DCD, Dermcidin, Homo sapiens

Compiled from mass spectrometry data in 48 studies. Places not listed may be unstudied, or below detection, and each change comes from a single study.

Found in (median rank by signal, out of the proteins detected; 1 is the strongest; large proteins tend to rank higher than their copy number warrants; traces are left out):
  sweat  rank 1 of 920 (2 studies)
  skin dermal-epidermal junction  rank 14 of 920 (1 study)
  stratum corneum  rank 77 of 1800 (2 studies, 27 to 130)
  skin epidermis  rank 50 of 240 (1 study)
  skin  rank 230 of 2400 (12 studies, middle half 140 to 1200)
  ocular surface  rank 210 of 1600 (1 study)
  dental plaque (microbial community with Homo sapiens)  rank 270 of 2500 (1 study)
  epidermis  rank 250 of 1400 (2 studies, 17 to 480)
  saliva  rank 170 of 470 (4 studies, 120 to 240)
  buccal epithelial cells  rank 190 of 440 (1 study)
  HGEK-16 gingival keratinocytes (Homo sapiens with Aggregatibacter aphrophilus)  rank 520 of 3300 (1 study)
  HGEK-16 gingival keratinocytes  rank 500 of 3100 (1 study)
  HGEK-16 gingival keratinocytes (Homo sapiens with Aggregatibacter aphrophilus with Aggregatibacter actinomycetemcomitans)  rank 560 of 3300 (1 study)
  HGEK-16 gingival keratinocytes (Homo sapiens with Aggregatibacter actinomycetemcomitans)  rank 570 of 3300 (1 study)
  dermal interstitial fluid  rank 380 of 900 (1 study)
  outer foreskin  rank 320 of 600 (1 study)
  Hs68 cells  rank 680 of 1200 (1 study)
  melanoma  rank 1600 of 6100 (2 studies, 340 to 2800)
  dermis  rank 1000 of 1800 (2 studies, 500 to 1600)
  epidermis of skin equivalent  rank 1700 of 3700 (1 study)
  HaCaT cells  rank 2100 of 5200 (2 studies, 1400 to 2800)
  esophageal epithelium  rank 1600 of 2500 (1 study)
  keratinocytes  rank 2200 of 4100 (4 studies, 1900 to 2600)
  skin organoid epidermis  rank 3100 of 7100 (1 study)
  skin tumor  rank 3100 of 6500 (1 study)
  dermal fibroblasts  rank 3100 of 5900 (1 study)
  PC-3 cells  rank 3700 of 7500 (1 study)
  GAMG cells  rank 3800 of 7400 (1 study)
  U-87 MG cells  rank 3800 of 7400 (1 study)
  RKO cells  rank 3900 of 7400 (1 study)
  OECM-1 cells  rank 4200 of 6700 (1 study)
  municipal wastewater influent (microbial community with Homo sapiens)  rank 4900 of 9000 (1 study)
  head and neck squamous cell carcinoma tumor  rank 5300 of 9200 (1 study)
  MCF7 cells  rank 5300 of 8300 (1 study)

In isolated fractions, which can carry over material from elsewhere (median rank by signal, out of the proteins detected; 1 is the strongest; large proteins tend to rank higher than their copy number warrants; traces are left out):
  skin, amyloid fibril extract  rank 76 of 1900 (1 study)
  keratinocytes, culture medium  rank 210 of 1200 (1 study)

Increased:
  abrocitinib 4 weeks vs before treatment, lesional skin [skin tape strips from adults with moderate-to-severe atopic dermatitis, abrocitinib arm]: 4.4-fold (n=11)

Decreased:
  2 days after wounding vs 1 day after wounding [full-thickness skin biopsies from leg wounds of healthy older adults]: 4.6-fold (n=14)
  7 days after wounding vs 1 day after wounding [full-thickness skin biopsies from leg wounds of healthy older adults]: 7.4-fold (n=14)